# IL17RD – Interleukin-17 receptor D in Homo sapiens

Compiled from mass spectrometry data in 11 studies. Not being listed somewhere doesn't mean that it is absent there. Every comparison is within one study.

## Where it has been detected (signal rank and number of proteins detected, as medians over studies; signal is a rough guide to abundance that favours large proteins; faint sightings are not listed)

* SH-SY5Y cells | rank 3900 of 9000 (4 studies, 1100 to 6400)
* embryoid bodies | rank 3700 of 7200 (1 study)
* KCNR cells | rank 4700 of 8700 (1 study)
* RD cells | rank 4600 of 7700 (2 studies, 3200 to 6000)
* induced pluripotent stem cells | rank 4700 of 7500 (2 studies, 4600 to 4700)
* induced neurons | rank 5000 of 7600 (1 study)
* Mast97 cells | rank 5700 of 8700 (1 study)
* MAST109 cells | rank 6000 of 8700 (1 study)

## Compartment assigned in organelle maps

* plasma membrane | U2OS cells

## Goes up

* embryoid bodies vs iPSCs [embryoid bodies differentiated from human hi12 iPSCs vs human hi12 induced pluripotent stem cells]: 1.7x (n=3)
* differentiated vs undifferentiated, wild type [human SH-SY5Y neuroblastoma cells]: 3.3x (n=3)

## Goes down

* induced hepatocytes vs iPSCs, both control [induced hepatocytes differentiated from human iPSCs in culture vs human induced pluripotent stem cells]: quantified only in iPSC control (n=5)
* day 14 of neuronal induction vs undifferentiated iPSCs [human iPSC-derived cells carrying doxycycline-inducible NGN2, cultured feeder-free]: 1.7x (n=3)
* heterozygous USP7 knockout vs wild type, differentiated [human SH-SY5Y neuroblastoma cells]: 3.2x (n=3)